**AASDHPPT, L-aminoadipate-semialdehyde dehydrogenase-phosphopantetheinyl transferase, Sus scrofa**

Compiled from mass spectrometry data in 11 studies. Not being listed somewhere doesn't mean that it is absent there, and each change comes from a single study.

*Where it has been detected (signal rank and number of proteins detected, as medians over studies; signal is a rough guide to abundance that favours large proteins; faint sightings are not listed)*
• pituitary gland: rank 1600 of 6400 (1 study)
• pancreatic ductal organoids: rank 2000 of 8300 (1 study)
• cerebral cortex: rank 1900 of 4600 (1 study)
• IPEC-J2 cells: rank 1400 of 2000 (1 study)
• caudate nucleus: rank 2400 of 5100 (1 study)
• right ventricle: rank 2500 of 5000 (1 study)
• left ventricle: rank 2600 of 5000 (1 study)
• left atrium: rank 2800 of 5200 (1 study)
• endometrium: rank 2800 of 5100 (1 study)
• right atrium: rank 2800 of 5200 (1 study)
• liver: rank 3000 of 5600 (1 study)
• lung: rank 3200 of 6100 (1 study)
• pancreas: rank 3700 of 6500 (2 studies, 2700 to 4600)
• anterior pituitary cells: rank 3800 of 6400 (1 study)